# VBP1 Prefoldin subunit 3 in Bos taurus

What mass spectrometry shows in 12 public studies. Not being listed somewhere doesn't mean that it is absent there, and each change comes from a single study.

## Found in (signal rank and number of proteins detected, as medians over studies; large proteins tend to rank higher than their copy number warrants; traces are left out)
- MDBK cells (Bos taurus with Caprine alphaherpesvirus 1)  no. 670 of 3100 (1 study)
- MDBK cells  no. 700 of 3100 (1 study)
- myoblasts  no. 880 of 4800 (1 study)
- testis  no. 1100 of 4400 (1 study)
- submandibular gland  no. 1200 of 3100 (1 study)
- vitreous humor  no. 760 of 1200 (1 study)
- cumulus cells  no. 1000 of 2100 (1 study)
- corpus luteum  no. 1100 of 1700 (1 study)
- arcuate nucleus  no. 1700 of 4300 (1 study)
- kidney  no. 2000 of 5200 (1 study)
- granulosa cells  no. 2400 of 4100 (1 study)
- rumen epithelium  no. 2000 of 3000 (1 study)

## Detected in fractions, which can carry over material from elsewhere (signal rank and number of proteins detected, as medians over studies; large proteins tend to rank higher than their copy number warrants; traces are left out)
- oviduct, decellularized extracellular matrix  no. 290 of 2500 (1 study)
- endometrium, decellularized extracellular matrix  no. 320 of 1900 (1 study)
- ovarian medulla, decellularized extracellular matrix  no. 390 of 2200 (1 study)
- ovarian cortex, decellularized extracellular matrix  no. 400 of 1900 (1 study)

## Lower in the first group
- conventional differentiation medium vs undifferentiated myoblasts in myoblast medium — primary bovine myoblast lines derived from skeletal muscle and expanded in culture — 1.5× (n=2)